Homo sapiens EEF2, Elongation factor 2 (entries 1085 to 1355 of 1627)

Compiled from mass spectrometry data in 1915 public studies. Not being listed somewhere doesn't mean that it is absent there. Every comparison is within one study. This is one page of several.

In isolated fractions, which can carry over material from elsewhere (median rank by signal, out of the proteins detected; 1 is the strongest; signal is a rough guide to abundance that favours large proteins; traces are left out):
• A431 cells, culture medium: rank 35 of 1100 (1 study)
• A549 cells, culture medium: rank 56 of 2900 (2 studies, 49 to 64)
• HT-29 cells, extracellular vesicles: rank 51 of 2300 (1 study)
• BxPC-3 cells, extracellular vesicles: rank 64 of 3600 (2 studies, 28 to 100)
• HCC4011 cells, culture medium: rank 31 of 850 (1 study)
• LoVo cells, culture medium: rank 49 of 2100 (1 study)
• pancreatic stellate cells, culture medium: rank 49 of 2100 (1 study)
• BJ fibroblasts, protein aggregates: rank 42 of 1500 (1 study)
• engineered vascular tissue, ECM-enriched extract (guanidine): rank 97 of 7800 (1 study)
• H1299 cells, nuclear inclusions: rank 64 of 3300 (1 study)
• seminal plasma, extracellular vesicles: rank 53 of 2200 (1 study)
• LN-18 cells, culture medium: rank 26 of 510 (1 study)
• gastric mucus, mucus: rank 36 of 970 (1 study)
• MCF7 cells, cytosol: rank 33 of 810 (1 study)
• cancer-associated fibroblasts, culture medium: rank 56 of 2300 (2 studies, 45 to 67)
• skin, cellular extract: rank 46 of 1500 (1 study)
• SW480 cells, extracellular vesicles: rank 48 of 1600 (2 studies, 35 to 62)
• MCF-12F cells, mitochondria: rank 55 of 2100 (1 study)
• brain microvascular endothelial cells, extracellular vesicles (Homo sapiens with Escherichia coli): rank 42 of 1200 (1 study)
• K562 cells, extracellular vesicles: rank 50 of 1700 (2 studies, 50 to 51)
• H2228 cells, culture medium: rank 45 of 1300 (1 study)
• L363 cells, cell surface: rank 68 of 3000 (1 study)
• CD4+ T cells, extracellular vesicles: rank 40 of 1000 (1 study)
• T47D cells, mitochondria: rank 58 of 2100 (1 study)
• iPSC-derived astrocytes, culture medium: rank 72 of 3100 (1 study)
• COLO 205 cells, extracellular vesicles: rank 59 of 2100 (1 study)
• breast, extracellular matrix: rank 30 of 540 (1 study)
• HT-29 cells, culture medium: rank 61 of 2200 (1 study)
• Jurkat cells, SMA-resistant membranes: rank 51 of 1500 (1 study)
• plasma cells, cell surface: rank 79 of 3500 (1 study)
• HCT116 cells, extracellular vesicles: rank 48 of 1200 (2 studies, 12 to 83)
• H1703 cells, culture medium: rank 45 of 1100 (1 study)
• metastatic melanoma tissue, extracellular vesicles: rank 110 of 6000 (1 study)
• LS1034 cells, culture medium: rank 100 of 5700 (1 study)
• umbilical vein endothelial cells, mitochondria (Homo sapiens with Acinetobacter baumannii): rank 70 of 2600 (1 study)
• AC16 cells, extracellular vesicles: rank 63 of 2000 (1 study)
• OVCAR-8 cells, cell surface: rank 51 of 1300 (1 study)
• K562 cells, lysosomes: rank 87 of 3700 (1 study)
• stomach, ultrafiltrate fraction (<10 kDa): rank 29 of 410 (1 study)
• AGS cells, extracellular vesicles: rank 55 of 1400 (1 study)
• breast cancer bone metastatic cells, Dact1 condensates: rank 48 of 1100 (1 study)
• breast adipose tissue, extracellular vesicles: rank 70 of 2300 (1 study)
• COLO 205 cells, culture medium: rank 70 of 2200 (1 study)
• BEAS-2B cells, nucleus: rank 90 of 3600 (1 study)
• U2OS cells, SDS-insoluble fraction: rank 48 of 1000 (1 study)
• Man-13 embryonic stem cells, culture medium: rank 73 of 2300 (1 study)
• Caco-2 cells, extracellular vesicles: rank 63 of 1700 (1 study)
• HBEC34-KT cells, culture medium: rank 57 of 1400 (1 study)
• bronchial epithelial cells, mucus: rank 97 of 4000 (1 study)
• 1411H cells, culture medium: rank 49 of 990 (1 study)
• HEK293 cells, nucleoplasm: rank 94 of 3700 (2 studies, 69 to 120)
• virions (Zaire ebolavirus with Homo sapiens): rank 92 of 3300 (1 study)
• T-47D cells, extracellular vesicles: rank 42 of 690 (1 study)
• liver, microsomes: rank 99 of 3800 (1 study)
• trophectoderm stem cells, nanovesicles: rank 73 of 2100 (1 study)
• A549 cells, cytosol (Homo sapiens with Influenza A virus): rank 25 of 240 (1 study)
• placental mesenchymal stromal cells, extracellular vesicles: rank 48 of 880 (1 study)
• NCCIT cells, membranes: rank 95 of 3400 (1 study)
• fibroblasts, virions (human cytomegalovirus with Homo sapiens): rank 33 of 400 (1 study)
• induced pluripotent stem cells, culture medium: rank 66 of 1600 (1 study)
• MDA-MB-231 cells, mitochondria: rank 76 of 2100 (1 study)
• HEK293T cells, lysosomes: rank 88 of 2700 (1 study)
• SU-DHL-5 cells, chromatin: rank 98 of 3400 (1 study)
• lung microvascular endothelial cells, culture medium: rank 29 of 300 (1 study)
• Caco-2 cells, culture medium: rank 77 of 2100 (2 studies, 67 to 87)
• nasal epithelial cells, mucus: rank 110 of 4000 (1 study)
• SK-MEL-147 cells, extracellular vesicles: rank 38 of 500 (1 study)
• iPSC-derived cardiac fibroblast matrix, decellularized extracellular matrix: rank 130 of 5700 (1 study)
• YTS-1 cells, extracellular vesicles: rank 35 of 410 (1 study)
• fibroblasts, mitochondria-enriched membranes: rank 96 of 3100 (1 study)
• HEK293F cells, sucrose cushion pellet: rank 79 of 2000 (1 study)
• THP-1 cells, culture medium: rank 78 of 2000 (1 study)
• U2OS cells, mitochondrial membranes: rank 110 of 3600 (1 study)
• HF-TERT fibroblasts, cell surface (Homo sapiens with human cytomegalovirus): rank 74 of 1700 (1 study)
• HEp3 xenograft tumor, extracellular matrix (Homo sapiens with Mus musculus): rank 25 of 180 (1 study)
• NBL-S cells, plasma membrane: rank 130 of 4800 (1 study)
• cerebral cortex, synaptoneurosomes: rank 140 of 5400 (1 study)
• 16HBE14o- cells, extracellular vesicles: rank 54 of 830 (1 study)
• liver, low-speed pellet: rank 110 of 3600 (1 study)
• stomach, ultrafiltrate below 10 kDa: rank 78 of 1700 (1 study)
• RPE1 cells, DNA-protein cross-links: rank 89 of 2200 (1 study)
• H1650 cells, culture medium: rank 52 of 730 (1 study)
• SK-N-BE(2)-C cells, plasma membrane: rank 140 of 4900 (1 study)
• amniotic epithelial cells, culture medium: rank 59 of 890 (1 study)
• 16HBE14o- cells, microvesicles: rank 120 of 3800 (1 study)
• HCT116 cells, nucleus: rank 110 of 3100 (4 studies, 30 to 240)
• SH-SY5Y cells, mitochondria: rank 110 of 3000 (1 study)
• dental pulp stem cells, culture medium: rank 97 of 2300 (1 study)
• umbilical vein endothelial cells, mitochondria: rank 110 of 2900 (1 study)
• A549 cells, cytosol: rank 30 of 210 (1 study)
• A3.01 cells, extracellular vesicles: rank 58 of 770 (1 study)
• breast fibroblasts, extracellular vesicles: rank 71 of 1100 (1 study)
• HT-1197 cells, amyloid fraction: rank 81 of 1500 (1 study)
• trophectoderm stem cells, cell surface: rank 67 of 1000 (1 study)
• circulating angiogenic cells, culture medium: rank 71 of 1100 (1 study)
• CD8+ T cell blasts, extracellular vesicles: rank 18 of 71 (1 study)
• IMR-90 cells, lysosomes: rank 79 of 1300 (1 study)
• PC-3 cells, extracellular vesicles: rank 70 of 1000 (3 studies, 50 to 140)
• amniotic mesenchymal stem cells, culture medium: rank 69 of 970 (1 study)
• KBM-7 cells, chromatin: rank 130 of 3200 (1 study)
• NLF cells, plasma membrane: rank 150 of 4300 (1 study)
• U2OS cells, nucleus: rank 130 of 3100 (1 study)
• angular gyrus, sarkosyl-insoluble fraction: rank 200 of 7500 (1 study)
• fetal cortex cerebroids, soluble ECM fraction: rank 120 of 2800 (1 study)
• angular gyrus, Sarkosyl-soluble fraction: rank 150 of 4000 (1 study)
• IMR-90 cells, culture medium: rank 38 of 270 (1 study)
• NGP cells, plasma membrane: rank 170 of 5500 (1 study)
• HEK293 cells, mitochondria: rank 120 of 2900 (7 studies, 42 to 220)
• PANC-1 cells, culture medium: rank 93 of 1600 (3 studies, 34 to 250)
• RPE-1 cells, culture medium: rank 38 of 270 (2 studies, 24 to 53)
• AsPC-1 cells, culture medium: rank 87 of 1300 (1 study)
• HL-60 cells, SMA-resistant membranes: rank 88 of 1400 (1 study)
• endometrial tumor, extracellular vesicles: rank 73 of 900 (1 study)
• breast cancer cell lines, culture medium: rank 93 of 1500 (1 study)
• T98G cells, culture medium: rank 52 of 450 (1 study)
• Jurkat cells, nucleus: rank 110 of 1900 (1 study)
• HEK293T cells, virus-like particles: rank 31 of 150 (1 study)
• C91/PL cells, virions (Homo sapiens with Human T-lymphotropic virus 1): rank 110 of 2100 (1 study)
• HepG2 cells, culture medium: rank 84 of 1100 (1 study)
• IMR-90 cells, insoluble fraction: rank 210 of 7300 (1 study)
• NCI-H358 tumoroids, extracellular matrix extract: rank 130 of 2500 (1 study)
• fibroblasts, ribosomes: rank 51 of 400 (1 study)
• spinal cord, synaptoneurosomes: rank 190 of 5500 (1 study)
• NB-EBC1 cells, plasma membrane: rank 180 of 5000 (1 study)
• U2OS cells, mitochondria-enriched membranes: rank 160 of 3900 (1 study)
• fibroblasts, culture medium: rank 81 of 970 (2 studies, 77 to 85)
• RPE1 cells, chromatin: rank 180 of 4600 (1 study)
• PLB-985 cells, extracellular vesicles: rank 100 of 1500 (1 study)
• SW480 cells, culture medium: rank 160 of 3700 (2 studies, 44 to 280)
• placenta, extracellular matrix: rank 88 of 1100 (1 study)
• retinal pigment epithelium, mitochondria-enriched fraction: rank 170 of 4100 (1 study)
• N/TERT keratinocytes, culture medium: rank 73 of 740 (1 study)
• cerebral organoids, extracellular vesicles: rank 96 of 1300 (1 study)
• iPSC-derived motor neurons, synaptosomes: rank 160 of 3300 (1 study)
• HD-MB03 cells, nucleus: rank 130 of 2200 (1 study)
• 16HBE14o- cells, microvesicles (Homo sapiens with Mycobacteroides abscessus): rank 180 of 4500 (1 study)
• HL-60 cells, nucleus: rank 110 of 1600 (2 studies, 33 to 190)
• PLB-985 cells, extracellular vesicles (Homo sapiens with Aspergillus fumigatus): rank 110 of 1500 (1 study)
• 3D bone model, culture medium: rank 130 of 2300 (1 study)
• BxPC-3 cells, culture medium: rank 140 of 2600 (1 study)
• DOK cells, migrasomes: rank 130 of 2300 (1 study)
• RPMI 8226 cells, cell surface: rank 150 of 2900 (2 studies, 130 to 170)
• HEK293F cells, microsomes: rank 170 of 3500 (1 study)
• SH-SY5Y cells, plasma membrane: rank 190 of 4600 (1 study)
• umbilical cord mesenchymal stem cells, extracellular vesicles: rank 32 of 120 (1 study)
• mesenchymal stem cells, culture medium: rank 90 of 950 (1 study)
• U937-derived macrophages, culture medium: rank 39 of 180 (1 study)
• natural killer cells, extracellular vesicles: rank 78 of 700 (1 study)
• skin fibroblasts, extracellular vesicles: rank 67 of 520 (1 study)
• MRC-5 cells, extracellular vesicles: rank 86 of 860 (2 studies, 80 to 93)
• HepaRG cells, culture medium: rank 75 of 640 (1 study)
• regulatory T cells, extracellular vesicles: rank 86 of 840 (1 study)
• ASC52telo cells, extracellular vesicles: rank 180 of 3700 (1 study)
• neuroblastoma tumoroids, culture medium: rank 100 of 1200 (1 study)
• brain microvessels, microvessels: rank 120 of 1600 (1 study)
• cerebral cortex, microvessels: rank 240 of 6100 (1 study)
• glioma cells, extracellular vesicles: rank 95 of 980 (1 study)
• activated naive B cells, cytoplasm: rank 72 of 560 (1 study)
• stem cells from human exfoliated deciduous teeth, culture medium: rank 140 of 2100 (1 study)
• MCF7 cells, nucleus: rank 96 of 980 (1 study)
• AMO-1 cells, cell surface: rank 160 of 2600 (3 studies, 29 to 300)
• brain tumor, extracellular matrix: rank 57 of 340 (1 study)
• colorectal cancer organoids, culture medium: rank 190 of 3700 (1 study)
• monocyte-derived macrophages, culture medium: rank 95 of 930 (1 study)
• induced pluripotent stem cells, mitochondria-enriched membranes: rank 180 of 3300 (1 study)
• ARH-77 cells, cell surface: rank 160 of 2500 (1 study)
• CD8+ T cells, extracellular vesicles: rank 76 of 580 (1 study)
• hTERT-RPE1 cells, culture medium: rank 74 of 540 (1 study)
• HEK293 cells, polysome fractions 9-10: rank 170 of 2900 (1 study)
• blood vessel organoids, secretome: rank 72 of 510 (1 study)
• Caco-2 cells, membranes: rank 160 of 2600 (1 study)
• H69AR cells, membranes: rank 93 of 830 (1 study)
• PC-3 cells, membranes: rank 220 of 4600 (1 study)
• SUP-B15 cells, cell surface: rank 160 of 2300 (1 study)
• OMM2.5 cells, extracellular vesicles: rank 130 of 1600 (1 study)
• THP-1 macrophages, culture medium: rank 100 of 970 (3 studies, 73 to 130)
• lung, soluble fraction: rank 160 of 2300 (1 study)
• KU812 cells, RNA-binding proteome: rank 120 of 1400 (1 study)
• T cells, extracellular vesicles: rank 79 of 560 (1 study)
• SupT1 cells, virions (Homo sapiens with Human immunodeficiency virus 1): rank 65 of 370 (1 study)
• EBV B lymphoblastoid cells, cell surface: rank 180 of 2700 (1 study)
• neutrophils, cytosol: rank 130 of 1500 (1 study)
• MDA-MB-231 cells, nucleus: rank 230 of 4600 (1 study)
• bone marrow mesenchymal stem cells, culture medium: rank 96 of 760 (2 studies, 94 to 97)
• skin, amyloid fibril extract: rank 150 of 1900 (1 study)
• A549 cells, late endosomes (Homo sapiens with Influenza A virus): rank 300 of 7200 (1 study)
• MT-2 cells, extracellular vesicles (Homo sapiens with human T-lymphotropic virus 1): rank 84 of 570 (1 study)
• endothelial cells, extracellular vesicles: rank 120 of 1100 (1 study)
• TOM-1 cells, cell surface: rank 170 of 2300 (1 study)
• MCF10A cells, extracellular vesicles: rank 120 of 1000 (3 studies, 98 to 150)
• RS4;11 cells, cell surface: rank 180 of 2600 (1 study)
• HaCaT cells, culture medium: rank 120 of 1100 (3 studies, 49 to 180)
• A549 cells, early endosomes (Homo sapiens with Influenza A virus): rank 310 of 7400 (1 study)
• tumoroids, culture medium: rank 100 of 760 (1 study)
• HFFF-TERT fibroblasts, cell surface: rank 160 of 1900 (2 studies)
• dermis, salt-extractable matrix: rank 93 of 640 (1 study)
• MDA-MB-231 cells, perchloric acid-soluble fraction: rank 87 of 540 (1 study)
• adipose-derived mesenchymal stromal cells, culture medium: rank 110 of 880 (3 studies, 82 to 140)
• MDA-MB-231 cells, extracellular vesicles: rank 130 of 1200 (9 studies, middle half 110 to 140)
• HEK293T cells, mitochondria: rank 200 of 2800 (2 studies, 120 to 280)
• adipocytes, culture medium: rank 150 of 1600 (1 study)
• HAP1 cells, mitochondria: rank 200 of 2700 (1 study)
• spinal microtissues, culture medium: rank 110 of 830 (1 study)
• vascular smooth muscle cells, extracellular matrix: rank 84 of 480 (1 study)
• glioblastoma cells, mitochondria-associated membranes: rank 330 of 7500 (1 study)
• neuroblastoma xenograft, plasma membrane: rank 250 of 4300 (1 study)
• SK-N-AS cells, plasma membrane: rank 260 of 4400 (1 study)
• MDA-MB-231 cells, membranes: rank 260 of 4300 (1 study)
• HPDE6-C7 cells, cell-derived extracellular matrix: rank 94 of 570 (1 study)
• MM.1S cells, cell surface: rank 210 of 2900 (1 study)
• K562 cells, SMA-resistant membranes: rank 110 of 710 (1 study)
• melanoma cells, 40S ribosomal subunits: rank 85 of 460 (1 study)
• RT4 cells, amyloid fraction: rank 140 of 1300 (1 study)
• Kelly cells, plasma membrane: rank 230 of 3400 (1 study)
• NB-19 cells, culture medium: rank 110 of 750 (1 study)
• SK-OV-3 cells, extracellular vesicles: rank 140 of 1200 (1 study)
• keratinocytes, culture medium: rank 150 of 1400 (2 studies, 85 to 220)
• HUVEC, extracellular vesicles (Homo sapiens with Zika virus): rank 110 of 660 (1 study)
• brain, sarkosyl-insoluble fraction: rank 210 of 2500 (1 study)
• CD4+ T cells, cell surface: rank 86 of 420 (1 study)
• myeloma plasma cells, cell surface: rank 190 of 2000 (1 study)
• BxPC-3 cells, extracellular vesicles (Homo sapiens with Rattus norvegicus): rank 130 of 960 (1 study)
• placenta, culture medium: rank 82 of 360 (1 study)
• Kelly cells, culture medium: rank 110 of 690 (1 study)
• HaCaT cells, cell surface: rank 140 of 1100 (1 study)
• HEK293 cells, extracellular vesicles: rank 120 of 770 (1 study)
• REH cells, cell surface: rank 210 of 2300 (1 study)
• retina, lysis buffer extract: rank 300 of 4400 (1 study)
• HEK293 cells, exported nanoparticle-condensate complexes: rank 220 of 2500 (1 study)
• SEM cells, cell surface: rank 220 of 2400 (1 study)
• saliva, extracellular vesicles: rank 150 of 1100 (1 study)
• RPE-1 cells, cell-derived extracellular matrix: rank 160 of 1200 (1 study)
• cardiac progenitor cells, extracellular vesicles: rank 140 of 960 (2 studies, 31 to 250)
• BV-173 cells, cell surface: rank 230 of 2500 (1 study)
• HPDE H6c7 cells, culture medium: rank 100 of 510 (1 study)
• bronchial epithelial cells, apical secretome: rank 100 of 500 (1 study)
• HEK293T cells, SDS-insoluble fraction: rank 77 of 280 (1 study)
• endothelial cell-pericyte junctions, cell-cell junctions: rank 120 of 630 (1 study)
• retina, extracellular vesicles: rank 170 of 1300 (1 study)
• RL95-2 cells, extracellular vesicles: rank 180 of 1400 (1 study)
• IMR-5 cells, plasma membrane: rank 320 of 4500 (1 study)
• BEL-1 cells, cell surface: rank 230 of 2300 (1 study)
• bone marrow mesenchymal stromal cells, culture medium: rank 220 of 1900 (1 study)
• vascular smooth muscle cells, extracellular vesicles: rank 240 of 2300 (2 studies, 140 to 330)
• podocytes, integrin adhesion complexes: rank 89 of 320 (1 study)
• aorta, heparin cation exchange peak: rank 220 of 1900 (1 study)
• HEK293F cells, nucleus: rank 360 of 5100 (1 study)
• MCF-7 cells, culture medium: rank 130 of 580 (1 study)
• fibroblasts, mitochondria: rank 260 of 2300 (1 study)
• lens, urea-insoluble fraction: rank 110 of 400 (1 study)
• liver, RIPA-soluble fraction: rank 260 of 2200 (1 study)
• N/TERT keratinocytes, cell surface: rank 290 of 2800 (1 study)
• HEK293 cells, polysome fractions 11-20: rank 260 of 2300 (1 study)
• Huh7 cells, nucleus: rank 360 of 4200 (1 study)
• mesenchymal stromal cells, extracellular vesicles: rank 260 of 2200 (1 study)
• NALM-6 cells, SMA-resistant membranes: rank 140 of 580 (1 study)
• KOPN-8 cells, cell surface: rank 270 of 2100 (1 study)
• white matter, extracellular vesicles: rank 340 of 3500 (1 study)
• MCF7 cells, membrane and organelle fraction: rank 250 of 1800 (1 study)
• CD14+ monocytes, cell surface: rank 130 of 500 (1 study)
• monocyte-derived macrophages, cell surface: rank 180 of 890 (1 study)
• liver, RIPA-insoluble fraction: rank 240 of 1600 (1 study)
• PANC-1 cells, cell surface: rank 230 of 1400 (1 study)
• kidney machine perfusate, depleted of abundant proteins: rank 150 of 600 (1 study)
• aorta, anion exchange late peak: rank 210 of 1200 (1 study)
• adipocytes, mitochondria: rank 270 of 2000 (1 study)
• HEK293 cells, nucleus: rank 210 of 1200 (1 study)
• MIA PaCa-2 cells, cell surface: rank 220 of 1300 (1 study)
• T24 cells, extracellular matrix: rank 180 of 880 (1 study)
• ARPE-19 cells, extracellular vesicles: rank 250 of 1700 (1 study)
• parietal cortex, extracellular matrix: rank 150 of 590 (1 study)